Sorting nexin-3 (snx3), Danio rerio [Q3B7E7]

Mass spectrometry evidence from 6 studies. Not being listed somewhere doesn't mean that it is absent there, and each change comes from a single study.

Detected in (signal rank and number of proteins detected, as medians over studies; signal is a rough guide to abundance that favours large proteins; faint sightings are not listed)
• ventricle | rank 1100 of 5000 (1 study)
• atrium | rank 1200 of 5300 (1 study)
• liver | rank 1200 of 5200 (1 study)
• PAC2 cells | rank 1400 of 6400 (1 study)
• endothelial cells | rank 980 of 2000 (1 study)
• sperm | rank 2300 of 4700 (1 study)
• larval trunk | rank 3800 of 5700 (1 study)